# Presequence protease, mitochondrial (Pitrm1) in Mus musculus [Q8K411] (entries 1 to 226 of 452)

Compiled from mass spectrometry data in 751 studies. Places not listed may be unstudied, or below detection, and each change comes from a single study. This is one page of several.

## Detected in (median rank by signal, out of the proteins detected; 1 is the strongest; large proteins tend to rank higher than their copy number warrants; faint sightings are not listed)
- N9 microglia  #36 of 6300 (1 study)
- KP-1 cells  #54 of 3600 (1 study)
- NSC-34 cells  #110 of 6300 (1 study)
- MH22a cells  #110 of 6300 (1 study)
- KPK cells  #88 of 3700 (1 study)
- hepatoma cells  #150 of 8600 (1 study)
- posterior presomitic mesoderm  #140 of 7400 (1 study)
- cortical astrocytes  #150 of 6500 (1 study)
- LLC cells  #180 of 5500 (1 study)
- anterior presomitic mesoderm  #220 of 7500 (1 study)
- B16 cells  #230 of 5600 (1 study)
- colon epithelium (Mus musculus with Citrobacter rodentium)  #250 of 6300 (1 study)
- lymph node T cells  #290 of 7000 (1 study)
- reticulocytes  #160 of 2000 (1 study)
- B16-F10 cells  #310 of 7400 (1 study)
- somites  #320 of 7500 (1 study)
- reprogrammed hepatocytes  #250 of 3800 (1 study)
- embryo head  #350 of 7400 (1 study)
- Y1 cells  #260 of 3400 (1 study)
- fibroblasts  #360 of 6400 (2 studies, 220 to 500)
- EpH4 cells  #190 of 1800 (1 study)
- preCFU-E bone marrow progenitors  #320 of 4400 (1 study)
- mini-oocytes  #410 of 6000 (1 study)
- T cells  #440 of 6100 (3 studies, 380 to 2300)
- 8-cell embryo  #250 of 1900 (4 studies, 220 to 450)
- blood progenitor cells  #520 of 8300 (1 study)
- diaphragm  #460 of 6100 (1 study)
- lung fibroblasts  #500 of 7100 (1 study)
- 4-cell embryo  #250 of 1700 (4 studies, 230 to 420)
- 2-cell embryo  #260 of 1800 (2 studies, 230 to 300)
- lymph node fibroblastic reticular cells  #320 of 2800 (1 study)
- 1-cell embryo  #290 of 2000 (2 studies, 230 to 340)
- MII oocytes  #390 of 3800 (4 studies, 270 to 750)
- ML-1 cells  #540 of 7000 (1 study)
- MIN6 cells  #490 of 5600 (2 studies, 300 to 680)
- kidney medullary cells  #430 of 4200 (1 study)
- full-grown oocytes  #380 of 3200 (2 studies, 230 to 520)
- LM3 cells  #510 of 5800 (1 study)
- Th2 cells  #580 of 7200 (2 studies, 480 to 680)
- E0771 cells  #530 of 6000 (1 study)
- colon epithelial cells  #490 of 4700 (5 studies, 220 to 880)
- Neuro-2a cells  #510 of 5200 (4 studies, 390 to 1100)
- alveolar type 2 cells  #440 of 3700 (1 study)
- germinal vesicle oocytes  #440 of 3800 (2 studies, 330 to 560)
- late 2-cell embryo  #540 of 5200 (2 studies, 440 to 640)
- retinal progenitor cells  #510 of 4700 (1 study)
- cortical thymic epithelial cells  #410 of 2900 (1 study)
- head  #580 of 5800 (1 study)
- Ba/F3 cells  #560 of 4900 (3 studies, 520 to 700)
- metaphase II oocytes  #330 of 1600 (1 study)
- morula  #400 of 2400 (4 studies, 250 to 760)
- late 1-cell embryo  #600 of 5200 (2 studies, 490 to 710)
- ovary  #710 of 6900 (2 studies, 490 to 920)
- forebrain  #740 of 7600 (1 study)
- left atrium  #630 of 5300 (2 studies, 520 to 740)
- hematopoietic stem cells  #610 of 4900 (2 studies, 460 to 770)
- thalamus  #820 of 8800 (1 study)
- right atrium  #650 of 5500 (2 studies, 540 to 760)
- preMegE bone marrow progenitors  #580 of 4200 (1 study)
- muscle satellite cells  #460 of 2700 (1 study)
- hematopoietic progenitor cells  #740 of 6600 (1 study)
- right ventricle  #650 of 4800 (4 studies, 520 to 1100)
- preosteoclasts  #710 of 5600 (1 study)
- kidney tubules  #740 of 6100 (2 studies, 700 to 780)
- iKras PDAC cells  #680 of 5100 (1 study)
- blastocyst  #620 of 4200 (5 studies, 370 to 900)
- cortical cultures  #630 of 4200 (1 study)
- left ventricle  #680 of 4700 (6 studies, 490 to 1200)
- skin fibroblasts  #720 of 5400 (1 study)
- gastruloids  #700 of 5000 (1 study)
- IMG microglial cells  #870 of 7700 (2 studies, 770 to 970)
- heart infarct border zone  #540 of 2900 (1 study)
- activated B cells  #890 of 7800 (2 studies, 760 to 1000)
- embryo  #750 of 5400 (2 studies, 630 to 860)
- skeletal muscle fibers  #450 of 1800 (1 study)
- CLU177 cells  #680 of 4100 (1 study)
- pericytes  #750 of 5000 (1 study)
- B cells  #840 of 6000 (3 studies, 490 to 1300)
- primary myoblasts  #770 of 5000 (2 studies, 230 to 1300)
- AML cells  #810 of 5600 (1 study)
- NIH-3T3 cells  #710 of 4300 (9 studies, middle half 510 to 810)
- heart left ventricle  #580 of 2900 (7 studies, 290 to 710)
- cortical cultures (Mus musculus with Human alphaherpesvirus 1)  #710 of 4100 (1 study)
- lens  #610 of 3100 (2 studies, 550 to 680)
- kidney  #780 of 4600 (25 studies, middle half 510 to 1400)
- embryonic stem cells  #820 of 4900 (26 studies, middle half 730 to 1600)
- activated splenocytes  #840 of 5000 (1 study)
- embryonic fibroblasts  #840 of 4800 (26 studies, middle half 640 to 1200)
- peritoneal mast cells  #840 of 4700 (1 study)
- spleen B cells  #950 of 5900 (2 studies, 910 to 990)
- testis  #890 of 5200 (9 studies, middle half 640 to 1100)
- cytotoxic T cells  #1000 of 6600 (5 studies, 930 to 1000)
- lung adenocarcinoma cells  #940 of 5500 (1 study)
- spleen  #1000 of 6300 (12 studies, middle half 810 to 1300)
- NCU10K cells  #760 of 3600 (1 study)
- BV-2 cells  #1000 of 6100 (4 studies, 600 to 1200)
- lineage-negative bone marrow cells  #810 of 4000 (1 study)
- CGR8 cells  #990 of 6000 (1 study)
- immortalized bone marrow-derived macrophages  #850 of 4400 (5 studies, 630 to 1000)
- 3T3-L1 adipocytes  #700 of 3000 (1 study)
- spermatocytes  #1100 of 7000 (1 study)
- sperm  #840 of 4200 (3 studies, 560 to 960)
- oocytes and preimplantation embryos  #660 of 2600 (1 study)
- gastric epithelial cells  #860 of 4400 (1 study)
- lung tumor-derived cells  #570 of 1800 (1 study)
- neuroblastoma tumor  #1200 of 8200 (2 studies, 1100 to 1400)
- cardiomyocytes  #580 of 1800 (3 studies, 310 to 600)
- osteoclasts  #800 of 3400 (1 study)
- lung tumor  #970 of 5000 (2 studies, 890 to 1100)
- Purkinje cells  #710 of 2600 (1 study)
- bone marrow pro/pre-B cells  #890 of 4200 (1 study)
- cortical neurons (Mus musculus with West Nile virus)  #960 of 4800 (1 study)
- small cell lung cancer cells  #1000 of 5700 (1 study)
- cultured hippocampal neurons  #920 of 4400 (1 study)
- mIMCD-3 cells  #1000 of 5100 (2 studies, 380 to 1600)
- colon (Mus musculus with Citrobacter rodentium)  #970 of 4700 (1 study)
- back skin  #850 of 3600 (1 study)
- Th17 cells  #960 of 4600 (2 studies, 370 to 1600)
- oocytes  #650 of 2000 (7 studies, 200 to 920)
- mammary xenograft tumor (Homo sapiens with Mus musculus)  #1300 of 8100 (1 study)
- heart  #880 of 3700 (31 studies, middle half 530 to 1100)
- epididymal white adipose tissue  #1000 of 4800 (5 studies, 830 to 1900)
- Hoxb8 progenitor cells  #1000 of 4800 (1 study)
- tenocytes  #1200 of 6200 (1 study)
- T-cell blasts  #950 of 4100 (1 study)
- spinal cord neural stem cells  #1100 of 5400 (1 study)
- AML12 cells  #950 of 4100 (3 studies, 680 to 2000)
- Hoxb8-FL cells  #760 of 2600 (1 study)
- MutuDC cells  #1200 of 6400 (1 study)
- orthotopic ovarian tumor  #460 of 930 (1 study)
- submandibular gland  #930 of 3900 (1 study)
- soleus muscle  #1000 of 4500 (6 studies, 530 to 1500)
- CD4+ T cells  #1200 of 6600 (8 studies, middle half 1000 to 1400)
- glomerulus  #1100 of 5100 (4 studies, 920 to 2400)
- bone marrow-derived dendritic cells (Mus musculus with Murine coronavirus)  #760 of 2600 (1 study)
- hepatocellular carcinoma tumor  #500 of 1100 (1 study)
- immortalized macrophages  #900 of 3400 (2 studies, 600 to 1200)
- thymus  #1400 of 7800 (3 studies, 660 to 1800)
- kidney (Mus musculus with Mouse kidney parvovirus)  #710 of 2100 (1 study)
- muscle  #920 of 3500 (2 studies, 840 to 990)
- tendon  #840 of 3000 (2 studies, 640 to 1000)
- spermatogonia  #1200 of 5900 (2 studies, 660 to 1800)
- pulmonary artery smooth muscle cells  #750 of 2200 (1 study)
- pancreatic islets  #1200 of 5700 (6 studies, 850 to 1300)
- intestinal organoids  #1100 of 4600 (3 studies, 360 to 1700)
- C2C12 cells  #1200 of 6100 (2 studies, 1000 to 1500)
- pancreatic cancer cells  #1400 of 7100 (1 study)
- sublingual gland  #1000 of 3900 (1 study)
- bEnd.3 cells  #1200 of 5300 (2 studies, 850 to 1500)
- cardiac outflow tract  #1300 of 6200 (1 study)
- back skin dermis  #710 of 1900 (1 study)
- muscle-tendon junction  #960 of 3400 (1 study)
- rectus femoris muscle  #850 of 2700 (1 study)
- pluripotent stem cells  #1400 of 7000 (1 study)
- thoracic aorta  #1500 of 7900 (1 study)
- cancer-associated fibroblasts  #1200 of 5500 (1 study)
- pancreas  #1400 of 7000 (3 studies, 880 to 1500)
- podocytes  #1200 of 5500 (2 studies, 1200 to 1300)
- peritoneal exudate cells  #1200 of 4700 (1 study)
- astrocytes  #1400 of 6800 (2 studies, 1300 to 1500)
- BMA3.1A7 cells  #1300 of 5500 (1 study)
- liver sinusoidal endothelial cells  #1400 of 6500 (1 study)
- embryonic cerebral cortex  #1300 of 6200 (2 studies, 910 to 1800)
- distal colon  #1300 of 6000 (1 study)
- prefrontal cortex  #1300 of 5600 (4 studies, 1100 to 1400)
- proximal colon  #1300 of 5900 (1 study)
- neural stem cells  #1000 of 3600 (4 studies, 350 to 1400)
- LSK hematopoietic stem and progenitor cells  #680 of 1500 (1 study)
- naive CD8+ T cells  #1200 of 4700 (2 studies, 920 to 1500)
- Hepa 1-6 cells  #1400 of 6100 (2 studies, 690 to 2100)
- glomeruli  #1800 of 9700 (1 study)
- calvarial osteoblasts  #1300 of 4800 (1 study)
- MEF cells  #1300 of 5100 (1 study)
- liver  #1300 of 4800 (88 studies, middle half 790 to 1900)
- MPC3 cells  #920 of 2500 (1 study)
- leukemia stem cells  #1400 of 6100 (2 studies, 540 to 2300)
- bone marrow  #1200 of 4400 (4 studies, 700 to 2000)
- macrophages  #1400 of 5500 (2 studies, 1100 to 1600)
- bone marrow-derived macrophages  #1100 of 3600 (13 studies, middle half 880 to 1900)
- gonadal adipose tissue  #1500 of 6400 (1 study)
- forepaw  #1100 of 3500 (1 study)
- neocortex  #1400 of 5100 (1 study)
- pelvis  #1500 of 6100 (1 study)
- adipose tissue  #1500 of 6500 (1 study)
- CD8+ T cells  #1500 of 6500 (15 studies, middle half 830 to 1700)
- Pfa1 cells  #1200 of 4100 (1 study)
- brown adipose tissue  #1200 of 3800 (12 studies, middle half 720 to 1300)
- femur  #1500 of 6200 (1 study)
- gonadal white adipocytes  #1700 of 7600 (1 study)
- calvaria  #1300 of 4600 (1 study)
- cortical neurons  #1400 of 5200 (8 studies, middle half 980 to 2100)
- C2C12 myotubes  #1200 of 3700 (4 studies, 800 to 2000)
- forearm bone  #1500 of 6400 (1 study)
- pancreatic cancer organoids  #1400 of 5100 (1 study)
- TtT/GF cells  #860 of 2000 (1 study)
- ear dermis  #860 of 2000 (1 study)
- mesangial cells  #1100 of 3500 (1 study)
- splenic red pulp macrophages  #1600 of 6400 (1 study)
- cecum  #1300 of 4200 (1 study)
- spinal cord stem cell cultures  #1400 of 4900 (1 study)
- bone marrow inflammatory monocytes  #1600 of 6700 (1 study)
- brain  #1500 of 5400 (37 studies, middle half 1100 to 2300)
- pancreatic epithelial cells  #1500 of 5400 (1 study)
- skeletal muscle  #1200 of 3500 (14 studies, middle half 830 to 1500)
- mixed forebrain culture  #1200 of 3300 (1 study)
- hepatocytes  #1500 of 5300 (4 studies, 460 to 2700)
- bone marrow monocytes  #1300 of 4100 (1 study)
- cortical projection neurons  #780 of 1400 (1 study)
- fetal liver HSPCs  #1300 of 3800 (1 study)
- colon crypt stem cells  #830 of 1600 (1 study)
- spinal cord macrophages  #1900 of 8400 (1 study)
- tail tendon  #1000 of 2300 (1 study)
- activated CD4+ T cells  #1400 of 4600 (2 studies, 1100 to 1800)
- ileum  #1300 of 3800 (2 studies, 950 to 1700)
- naive CD4+ T cells  #1200 of 3500 (4 studies, 950 to 1500)
- dentate gyrus  #1500 of 4700 (1 study)
- small intestine epithelium  #1400 of 4200 (2 studies)
- blood basophils  #1300 of 3700 (1 study)
- large intestine  #1800 of 7300 (1 study)
- intestinal epithelial cells  #1800 of 7300 (1 study)
- aorta  #1400 of 4000 (4 studies, 530 to 1600)
- flexor digitorum brevis muscle  #890 of 1700 (1 study)
- Hoxb8-derived macrophages  #1600 of 5100 (2 studies, 1500 to 1600)
- marginal zone B cells  #1500 of 4900 (1 study)
- splenic marginal zone B cells  #1500 of 4900 (1 study)
- colon  #1300 of 3300 (12 studies, middle half 950 to 1600)